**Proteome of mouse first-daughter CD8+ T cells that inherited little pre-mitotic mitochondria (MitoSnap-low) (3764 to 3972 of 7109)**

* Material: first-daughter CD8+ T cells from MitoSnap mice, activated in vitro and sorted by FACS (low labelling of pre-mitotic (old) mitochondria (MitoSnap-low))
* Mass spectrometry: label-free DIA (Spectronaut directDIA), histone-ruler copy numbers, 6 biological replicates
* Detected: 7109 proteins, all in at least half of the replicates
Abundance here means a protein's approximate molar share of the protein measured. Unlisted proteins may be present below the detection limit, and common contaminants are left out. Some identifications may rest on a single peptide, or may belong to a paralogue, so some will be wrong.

Rank	Gene name	Protein name	Amount (ppm)
3764	Uap1	UDP-N-acetylhexosamine pyrophosphorylase	7.8
3765	Nme7	Nucleoside diphosphate kinase homolog 7	7.8
3766	Fam133b	Protein FAM133B	7.8
3767	Fnbp4	Formin-binding protein 4	7.8
3768	Cops7b	COP9 signalosome complex subunit 7b	7.8
3769	Scyl3	Protein-associating with the carboxyl-terminal domain of ezrin	7.8
3770	Arl6ip1	ADP-ribosylation factor-like protein 6-interacting protein 1	7.8
3771	Stx6	Syntaxin-6	7.7
3772	Odr4	Protein odr-4 homolog	7.7
3773	Rad1	Cell cycle checkpoint protein RAD1	7.7
3774	Q9CWU4	UPF0690 protein C1orf52 homolog	7.7
3775	Pacs1	Phosphofurin acidic cluster sorting protein 1	7.7
3776	Q5EBG8	Uncharacterized protein C1orf50 homolog	7.7
3777	Nedd1	Protein NEDD1	7.7
3778	Itsn2	Intersectin-2	7.7
3779	Pom121	Nuclear envelope pore membrane protein POM 121	7.7
3780	Tor1b	Torsin-1B	7.7
3781	Cbx4	E3 SUMO-protein ligase CBX4	7.7
3782	Scyl2	SCY1-like protein 2	7.7
3783	Znf330	Zinc finger protein 330	7.7
3784	Hspbap1	HSPB1-associated protein 1	7.7
3785	Pde4dip	Myomegalin	7.7
3786	Ndufa3	NADH dehydrogenase [ubiquinone] 1 alpha subcomplex subunit 3	7.7
3787	Amfr	E3 ubiquitin-protein ligase AMFR	7.7
3788	Fam76b	Protein FAM76B	7.7
3789	Gpalpp1	GPALPP motifs-containing protein 1	7.6
3790	Eurl	Protein EURL homolog	7.6
3791	Airim	AFG2-interacting ribosome maturation factor	7.6
3792	Gk	Glycerol kinase	7.6
3793	Abcb6	ATP-binding cassette sub-family B member 6	7.6
3794	Spast	Spastin	7.6
3795	Exoc2	Exocyst complex component 2	7.6
3796	Aasdhppt	L-aminoadipate-semialdehyde dehydrogenase-phosphopantetheinyl transferase	7.6
3797	Slc35e1	Solute carrier family 35 member E1	7.6
3798	Haus7	HAUS augmin-like complex subunit 7	7.6
3799	Arl14ep	ARL14 effector protein	7.6
3800	Washc3	WASH complex subunit 3	7.6
3801	Atrx	Transcriptional regulator ATRX	7.6
3802	Rbck1	RanBP-type and C3HC4-type zinc finger-containing protein 1	7.6
3803	Dok2	Docking protein 2	7.6
3804	Med14	Mediator of RNA polymerase II transcription subunit 14	7.6
3805	Pigu	GPI-anchor transamidase component PIGU	7.6
3806	Haus3	HAUS augmin-like complex subunit 3	7.6
3807	Gle1	mRNA export factor GLE1	7.6
3808	Anapc16	Anaphase-promoting complex subunit 16	7.6
3809	Rprd1a	Regulation of nuclear pre-mRNA domain-containing protein 1A	7.6
3810	Phip	PH-interacting protein	7.6
3811	Scamp2	Secretory carrier-associated membrane protein 2	7.6
3812	Stam2	Signal transducing adapter molecule 2	7.6
3813	Cog4	Conserved oligomeric Golgi complex subunit 4	7.5
3814	Ifitm2	Interferon-induced transmembrane protein 2	7.5
3815	Cdk5	Cyclin-dependent kinase 5	7.5
3816	Vhl	von Hippel-Lindau disease tumor suppressor	7.5
3817	Pxn	Paxillin	7.5
3818	Gtf3c4	General transcription factor 3C polypeptide 4	7.5
3819	Smarcd1	SWI/SNF-related matrix-associated actin-dependent regulator of chromatin subfamily D member 1	7.5
3820	Dhcr24	Delta(24)-sterol reductase	7.5
3821	Mllt11	Protein AF1q	7.5
3822	Sel1l	Protein sel-1 homolog 1	7.5
3823	Gpaa1	GPI-anchor transamidase component GPAA1	7.5
3824	Suds3	Sin3 histone deacetylase corepressor complex component SDS3	7.5
3825	Atp11b	Phospholipid-transporting ATPase IF	7.5
3826	Ttf2	Transcription termination factor 2	7.5
3827	Zcchc17	Zinc finger CCHC domain-containing protein 17	7.5
3828	Ncaph2	Condensin-2 complex subunit H2	7.4
3829	Chmp7	Charged multivesicular body protein 7	7.4
3830	Men1	Menin	7.4
3831	Taf7	Transcription initiation factor TFIID subunit 7	7.4
3832	Chchd5	Coiled-coil-helix-coiled-coil-helix domain-containing protein 5	7.4
3833	Ppard	Peroxisome proliferator-activated receptor delta	7.4
3834	Smg9	Nonsense-mediated mRNA decay factor SMG9	7.4
3835	Leng8	Leukocyte receptor cluster member 8 homolog	7.4
3836	Ube2r2	Ubiquitin-conjugating enzyme E2 R2	7.4
3837	Arl6ip6	ADP-ribosylation factor-like protein 6-interacting protein 6	7.4
3838	Ago1	Protein argonaute-1	7.4
3839	Cst3	Cystatin-C	7.4
3840	Dmac2	Distal membrane-arm assembly complex protein 2	7.4
3841	Mpc1	Mitochondrial pyruvate carrier 1	7.3
3842	Nsmce1	Non-structural maintenance of chromosomes element 1 homolog	7.3
3843	Rab3gap2	Rab3 GTPase-activating protein non-catalytic subunit	7.3
3844	Man2b1	Lysosomal alpha-mannosidase	7.3
3845	Patl1	Protein PAT1 homolog 1	7.3
3846	Atg5	Autophagy protein 5	7.3
3847	Nisch	Nischarin	7.3
3848	Mvb12a	Multivesicular body subunit 12A	7.3
3849	Trmt10a	tRNA methyltransferase 10 homolog A	7.3
3850	Ogfod1	Prolyl 3-hydroxylase OGFOD1	7.3
3851	Actr5	Actin-related protein 5	7.3
3852	Naa11	N-alpha-acetyltransferase 11	7.3
3853	Snapin	SNARE-associated protein Snapin	7.3
3854	Golm1	Golgi membrane protein 1	7.3
3855	Ckap4	Cytoskeleton-associated protein 4	7.3
3856	Ehd2	EH domain-containing protein 2	7.3
3857	Vti1a	Vesicle transport through interaction with t-SNAREs homolog 1A	7.2
3858	Rab43	Ras-related protein Rab-43	7.2
3859	Sec24a	Protein transport protein Sec24A	7.2
3860	Ercc2	General transcription and DNA repair factor IIH helicase subunit XPD	7.2
3861	Ylpm1	YLP motif-containing protein 1	7.2
3862	Rpap1	RNA polymerase II-associated protein 1	7.2
3863	Galnt2	Polypeptide N-acetylgalactosaminyltransferase 2	7.2
3864	Terf2ip	Telomeric repeat-binding factor 2-interacting protein 1	7.2
3865	Trafd1	TRAF-type zinc finger domain-containing protein 1	7.2
3866	Tmem9b	Transmembrane protein 9B	7.2
3867	Leo1	RNA polymerase-associated protein LEO1	7.2
3868	Wbp4	WW domain-binding protein 4	7.2
3869	Atp2b1	Plasma membrane calcium-transporting ATPase 1	7.2
3870	Gmeb1	Glucocorticoid modulatory element-binding protein 1	7.2
3871	Cwc25	Pre-mRNA-splicing factor CWC25 homolog	7.2
3872	Cnpy4	Protein canopy homolog 4	7.2
3873	Vrk2	Serine/threonine-protein kinase VRK2	7.2
3874	Noa1	Nitric oxide-associated protein 1	7.2
3875	Ngly1	Peptide-N(4)-(N-acetyl-beta-glucosaminyl)asparagine amidase	7.2
3876	Cfap36	Cilia- and flagella-associated protein 36	7.2
3877	Ndufaf4	NADH dehydrogenase [ubiquinone] 1 alpha subcomplex assembly factor 4	7.2
3878	Abhd10	Palmitoyl-protein thioesterase ABHD10, mitochondrial	7.2
3879	Mtnd1	NADH-ubiquinone oxidoreductase chain 1	7.1
3880	Lxn	Latexin	7.1
3881	Ppp1r12c	Protein phosphatase 1 regulatory subunit 12C	7.1
3882	Cep43	Centrosomal protein 43	7.1
3883	Q8C5K5	Uncharacterized protein CXorf38 homolog	7.1
3884	Kpna1	Importin subunit alpha-5	7.1
3885	Kif23	Kinesin-like protein KIF23	7.1
3886	Chtf18	Chromosome transmission fidelity protein 18 homolog	7.1
3887	Hmg20a	High mobility group protein 20A	7.1
3888	Phf23	PHD finger protein 23	7.1
3889	Hint2	Adenosine 5'-monophosphoramidase HINT2	7.1
3890	Paip2	Polyadenylate-binding protein-interacting protein 2	7.1
3891	Msmo1	Methylsterol monooxygenase 1	7.1
3892	Gstz1	Maleylacetoacetate isomerase	7.1
3893	Strn3	Striatin-3	7.1
3894	Q922M7	Ashwin	7
3895	Tprg1l	Tumor protein p63-regulated gene 1-like protein	7
3896	Gstk1	Glutathione S-transferase kappa 1	7
3897	Ublcp1	Ubiquitin-like domain-containing CTD phosphatase 1	7
3898	Vipas39	Spermatogenesis-defective protein 39 homolog	7
3899	Prkch	Protein kinase C eta type	7
3900	Txndc15	Thioredoxin domain-containing protein 15	7
3901	Ammecr1	Nuclear protein AMMECR1	7
3902	Kdm3b	Lysine-specific demethylase 3B	7
3903	Laptm5	Lysosomal-associated transmembrane protein 5	7
3904	Maip1	m-AAA protease-interacting protein 1, mitochondrial	7
3905	Vps51	Vacuolar protein sorting-associated protein 51 homolog	7
3906	Q80WR5	UPF0688 protein C1orf174 homolog	7
3907	Nfrkb	Nuclear factor related to kappa-B-binding protein	7
3908	Thbs1	Thrombospondin-1	7
3909	Sirt6	NAD-dependent protein deacylase sirtuin-6	7
3910	Rab22a	Ras-related protein Rab-22A	7
3911	Gcsh	Glycine cleavage system H protein, mitochondrial	7
3912	Ciao2a	Cytosolic iron-sulfur assembly component 2A	7
3913	Dnajc24	DnaJ homolog subfamily C member 24	7
3914	Mettl5	rRNA N(6)-adenosine-methyltransferase METTL5	7
3915	Wdr76	WD repeat-containing protein 76	7
3916	Naa16	N-alpha-acetyltransferase 16, NatA auxiliary subunit	7
3917	Inf2	Inverted formin-2	7
3918	Git1	ARF GTPase-activating protein GIT1	7
3919	Ift27	Intraflagellar transport protein 27 homolog	7
3920	Ccnl2	Cyclin-L2	7
3921	Trim32	E3 ubiquitin-protein ligase TRIM32	6.9
3922	Med28	Mediator of RNA polymerase II transcription subunit 28	6.9
3923	Commd8	COMM domain-containing protein 8	6.9
3924	Chd1	Chromodomain-helicase-DNA-binding protein 1	6.9
3925	Fundc1	FUN14 domain-containing protein 1	6.9
3926	Frmd8	FERM domain-containing protein 8	6.9
3927	Bnip3l	BCL2/adenovirus E1B 19 kDa protein-interacting protein 3-like	6.9
3928	Yipf5	Protein YIPF5	6.9
3929	Rps6kb1	Ribosomal protein S6 kinase beta-1	6.9
3930	Diablo	Diablo IAP-binding mitochondrial protein	6.9
3931	Rasa2	Ras GTPase-activating protein 2	6.9
3932	Sccpdh	Saccharopine dehydrogenase-like oxidoreductase	6.9
3933	Ctu1	Cytoplasmic tRNA 2-thiolation protein 1	6.9
3934	Fam169b	Protein FAM169B	6.9
3935	Ncoa3	Nuclear receptor coactivator 3	6.9
3936	Igf2r	Cation-independent mannose-6-phosphate receptor	6.9
3937	Os9	Protein OS-9	6.9
3938	Elof1	Transcription elongation factor 1 homolog	6.9
3939	Sqle	Squalene monooxygenase	6.9
3940	Mcu	Calcium uniporter protein, mitochondrial	6.9
3941	Ubxn6	UBX domain-containing protein 6	6.9
3942	Stau1	Double-stranded RNA-binding protein Staufen homolog 1	6.9
3943	Sdf2	Stromal cell-derived factor 2	6.9
3944	Prag1	Inactive tyrosine-protein kinase PRAG1	6.9
3945	Itgb7	Integrin beta-7	6.9
3946	Ankzf1	tRNA endonuclease ANKZF1	6.9
3947	Ppp1r9b	Neurabin-2	6.9
3948	Washc1	WASH complex subunit 1	6.8
3949	Rbm43	RNA-binding protein 43	6.8
3950	Cox15	Heme A synthase COX15	6.8
3951	Mtnd4	NADH-ubiquinone oxidoreductase chain 4	6.8
3952	Aurka	Aurora kinase A	6.8
3953	Timm21	Mitochondrial import inner membrane translocase subunit Tim21	6.8
3954	Virma	Protein virilizer homolog	6.8
3955	Dars2	Aspartate--tRNA ligase, mitochondrial	6.8
3956	Ints8	Integrator complex subunit 8	6.8
3957	Ube2b	Ubiquitin-conjugating enzyme E2 B	6.8
3958	Pik3r4	Phosphoinositide 3-kinase regulatory subunit 4	6.8
3959	Ccm2	Cerebral cavernous malformations protein 2 homolog	6.8
3960	Clptm1l	Lipid scramblase CLPTM1L	6.8
3961	Mgat1	Alpha-1,3-mannosyl-glycoprotein 2-beta-N-acetylglucosaminyltransferase	6.8
3962	Tmlhe	Trimethyllysine dioxygenase, mitochondrial	6.8
3963	Phf10	PHD finger protein 10	6.8
3964	Rbl1	Retinoblastoma-like protein 1	6.8
3965	Rbms1	RNA-binding motif, single-stranded-interacting protein 1	6.8
3966	Stim2	Stromal interaction molecule 2	6.8
3967	Commd4	COMM domain-containing protein 4	6.8
3968	Wdr44	WD repeat-containing protein 44	6.8
3969	Agtrap	Type-1 angiotensin II receptor-associated protein	6.8
3970	Rabepk	Rab9 effector protein with kelch motifs	6.8
3971	Med10	Mediator of RNA polymerase II transcription subunit 10	6.8
3972	Bicd2	Protein bicaudal D homolog 2	6.7